## Meak7 (MTOR-associated protein MEAK7), Mus musculus [Q8K0P3]

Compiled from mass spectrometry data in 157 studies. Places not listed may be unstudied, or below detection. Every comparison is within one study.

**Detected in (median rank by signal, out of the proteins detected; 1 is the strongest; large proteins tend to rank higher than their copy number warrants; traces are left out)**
mini-oocytes — #680 of 6000 (1 study)
MII oocytes — #1100 of 4200 (2 studies, 1000 to 1100)
intestinal crypts — #1100 of 4100 (1 study)
MIN6 cells — #1700 of 8300 (1 study)
oocytes — #1100 of 3600 (5 studies, 540 to 2000)
blood myeloid cells — #1600 of 6000 (1 study)
full-grown oocytes — #1400 of 3800 (2 studies, 1200 to 1700)
olfactory bulb — #1600 of 3600 (1 study)
oocytes and preimplantation embryos — #1400 of 2600 (1 study)
podocytes — #2500 of 7400 (1 study)
late 2-cell embryo — #2200 of 5200 (2 studies, 980 to 3300)
cortical astrocytes — #2500 of 6500 (1 study)
kidney tubules — #2400 of 6100 (2 studies, 2300 to 2600)
pancreatic islets — #3000 of 8400 (3 studies, 2500 to 3300)
astrocytes — #2700 of 6800 (2 studies, 1900 to 3500)
nucleus pulposus — #2200 of 4300 (1 study)
hippocampal neurons — #3100 of 7300 (2 studies, 2400 to 3900)
retina — #3400 of 7300 (3 studies, 3300 to 5100)
hippocampus — #3300 of 6600 (7 studies, 1000 to 4800)
ovary — #3600 of 7900 (1 study)
testis — #4100 of 9500 (2 studies, 2600 to 5600)
cortex — #3400 of 6700 (1 study)
N9 microglia — #3400 of 6300 (1 study)
small intestine — #3600 of 6900 (1 study)
tenocytes — #3400 of 6200 (1 study)
left ventricle — #3100 of 4700 (2 studies, 2900 to 3200)
heart — #3400 of 5700 (6 studies, 1400 to 4900)
liver — #3700 of 6400 (22 studies, middle half 2900 to 4300)
CD8+ T cells — #4000 of 7400 (2 studies, 3200 to 4700)
large intestine — #3900 of 7300 (1 study)
glomeruli — #4600 of 9700 (1 study)
glomerulus — #3700 of 6200 (2 studies, 2400 to 4900)
brain — #3900 of 6900 (11 studies, middle half 3700 to 4700)
iKras PDAC cells — #3400 of 5100 (1 study)
NSC-34 cells — #3800 of 6300 (1 study)
right ventricle — #3300 of 4800 (2 studies, 3100 to 3400)
pancreas — #4200 of 7900 (1 study)
pancreatic epithelial cells — #3500 of 5400 (1 study)
mast cells — #3900 of 6600 (1 study)
brain endothelial cells — #4100 of 7200 (1 study)
lung fibroblasts — #4100 of 7100 (1 study)
heart left ventricle — #3500 of 5100 (1 study)
round spermatids — #3800 of 6100 (2 studies, 3300 to 4400)
C2C12 cells — #3900 of 6100 (2 studies, 3400 to 4300)
bone marrow-derived macrophages — #3800 of 5600 (4 studies, 1900 to 4300)
spinal cord stem cell cultures — #4500 of 7700 (1 study)
cerebellum — #4200 of 7000 (2 studies, 4100 to 4400)
BV-2 cells — #4600 of 8100 (1 study)
sciatic nerve — #4400 of 7200 (3 studies, 3400 to 5000)
striatum — #4700 of 8300 (2 studies, 4300 to 5100)
immortalized bone marrow-derived macrophages — #4200 of 6300 (1 study)
primary neurons — #5100 of 9200 (1 study)
fibroblasts — #4700 of 7900 (1 study)
lung — #4600 of 7700 (6 studies, 3800 to 5600)
cerebral cortex — #4400 of 7000 (3 studies, 3500 to 5400)
kidney — #4500 of 7100 (8 studies, middle half 3700 to 5400)
spinal cord macrophages — #4900 of 8400 (1 study)
thoracic aorta — #4800 of 7900 (1 study)
liver sinusoidal endothelial cells — #4400 of 6500 (1 study)
colon epithelium (Mus musculus with Citrobacter rodentium) — #4300 of 6300 (1 study)
intestinal epithelial cells — #4700 of 7300 (1 study)
embryonic fibroblasts — #5300 of 8800 (3 studies, 4400 to 5500)
cortical neurons — #4700 of 6900 (3 studies, 3300 to 5800)
stomach — #5000 of 7700 (3 studies, 4000 to 5200)
IMG microglial cells — #5000 of 7700 (2 studies, 4900 to 5100)
gonadal white adipocytes — #5000 of 7600 (1 study)
dorsal root ganglion — #5000 of 7600 (2 studies, 3600 to 6300)
microglia — #5000 of 7400 (3 studies, 3700 to 6500)
posterior presomitic mesoderm — #5200 of 7800 (1 study)
somites — #5200 of 7800 (1 study)
anterior presomitic mesoderm — #5200 of 7800 (1 study)
Hepa 1-6 cells — #5300 of 7800 (1 study)
visceral adipose tissue — #5600 of 8700 (1 study)
subcutaneous adipose tissue — #5600 of 8700 (1 study)
embryonic stem cells — #5300 of 7700 (2 studies, 4900 to 5700)
thalamus — #6000 of 8800 (1 study)
colon — #6300 of 9400 (2 studies, 5900 to 6800)

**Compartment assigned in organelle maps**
cytoplasm — liver

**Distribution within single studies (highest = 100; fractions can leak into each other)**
late 1-cell embryo 100, 4-cell embryo 99, late 2-cell embryo 95, MII oocytes 85, down to blastocyst 14
fractions of 4T1 cells: large extracellular vesicles 100, 2800 g pellet 94, small extracellular vesicles 61, motile vesicles 41, down to blebbisomes 21

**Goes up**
voluntary wheel running vs sedentary, female mice at ZT4 — biceps femoris muscle of young mice — 1.7-fold (n=3)
Compound 27 Elovl1 inhibitor (7 days) vs vehicle — membrane fraction of bone marrow cells from INR leukemic mice co-cultured with bone marrow endothelial cells — 1.6-fold (n=3)
50 nM rapamycin (40 h) vs DMSO in Ctu1 knockout cells — mouse EPP2 pancreatic cancer cells with doxycycline-induced Cas9 — 1.6-fold (n=5)
4F mini-oocytes (day 21) vs in vivo fully grown oocytes — oocyte-like cells (mini-oocytes) induced in culture from mouse embryonic stem cells vs fully grown oocytes collected from ovaries of mice — 2.2-fold (n=3)
8F mini-oocytes (day 21) vs in vivo fully grown oocytes — oocyte-like cells (mini-oocytes) induced in culture from mouse embryonic stem cells vs fully grown oocytes collected from ovaries of mice — 1.6-fold (n=3)
zygotene vs leptotene spermatocytes — sorted male germ cells from mouse testis — 3.1-fold (n=3)

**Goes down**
LPS and IL-4 (24 h) vs naive — CD19+ B cells sorted from lymph nodes of adult C57BL/6 mice — 2.4-fold (n=3)
TLR9 ligand added vs none, in wild-type B cells stimulated with anti-IgM and anti-CD40 — splenic CD23+ B cells from mice, purified and stimulated in vitro — 1.4-fold (n=4)
TLR9 ligand added vs none, in Rock1 knockout B cells stimulated with anti-IgM and anti-CD40 — splenic CD23+ B cells from mice, purified and stimulated in vitro — 1.3-fold (n=4)
anti-CD40 (40 h) vs naive — B cells purified from lymph nodes of adult C57BL/6 mice — 1.8-fold (n=3)
anti-IgM + anti-CD40 (40 h) vs naive — B cells purified from lymph nodes of adult C57BL/6 mice — 2.1-fold (n=3)
anti-IgM + anti-CD40 + IL-4 (40 h) vs naive — B cells purified from lymph nodes of adult C57BL/6 mice — 2.2-fold (n=3)
blastocyst vs full-grown oocyte — blastocysts from C57BL/6J female x PWK/PhJ male mice, cultured in vitro from 8-cell embryos vs full-grown oocytes of C57BL/6J female mice — quantified only in Full-grown oocyte (n=2)
Compound 27 Elovl1 inhibitor (5 days) vs vehicle — cytoplasmic fraction of bone marrow cells from INR leukemic mice co-cultured with bone marrow endothelial cells — 2-fold (n=3)
wild-type Citrobacter rodentium infection vs uninfected — intestinal epithelial cells isolated from the colon of mice — 1.4-fold (n=2)
high-fat diet, L-NAME and chronic hypoxia vs standard chow diet — left ventricle of adult mice — 1.6-fold (n=5)
IgE, IL-4 and IL-33 vs untreated — cultured primary mouse mast cells — 1.6-fold (n=4)
NHWD870 (4 mg/kg, 3 weeks) vs untreated — testis of six-week-old male C57 mice — 1.3-fold (n=3)

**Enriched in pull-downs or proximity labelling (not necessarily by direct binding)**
APEX2-CDK3 proximity labeling vs control AAV — biotin-phenol proximity-labeled streptavidin pull-downs from AAV-infected primary mouse cortical neurons — 3.7-fold (n=3)
anti-TBL1XR1 pull-down vs anti-FLAG control pull-down — anti-TBL1XR1 pull-downs from mouse MIN6 insulinoma cells vs anti-FLAG control pull-downs from mouse MIN6 insulinoma cells — 3-fold (n=4)
TMEM192-3xHA anti-HA LysoIP vs untagged background, cells expressing human APOE3 — anti-HA lysosome immunoprecipitates from mouse Neuro-2a neuroblastoma cells — 10-fold (n=3)
TMEM192-3xHA anti-HA LysoIP vs untagged background, cells expressing human APOE4 — anti-HA lysosome immunoprecipitates from mouse Neuro-2a neuroblastoma cells — 6.6-fold (n=3)

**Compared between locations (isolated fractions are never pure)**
MoVes vs large EVs — extracellular vesicles from mouse 4T1 breast cancer cells — 2.8-fold lower (n=3)
dorsal spinal cord vs dorsal root ganglia — Mus musculus — 1.7-fold higher (n=6)
kidney vs liver, ZT7 — Mus musculus nuclear extract — 1.6-fold lower (n=3)
lung vs liver, ZT10 — Mus musculus nuclear extract — 2.1-fold lower (n=3)
exosomes vs parental cell lysate — Mus musculus T-cell blasts — 6.3-fold higher (n=3)

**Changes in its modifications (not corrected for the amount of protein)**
S438 phosphorylation (Q8K0P3): 4OHT induction of cRAF-ErT2 (2 h) vs non-induced, both with DMSO — Erk1-knockout, Erk2-null mouse embryonic stem cells expressing analogue-sensitive Erk2 Q103A and inducible cRAF-ErT2 — 1.5-fold lower (n=3)
S438 phosphorylation (Q8K0P3): day 3 vs day 1 after plating, Erk1 R84H — mouse NIH3T3 cell clones stably expressing human Erk1 — 2.6-fold lower (n=3)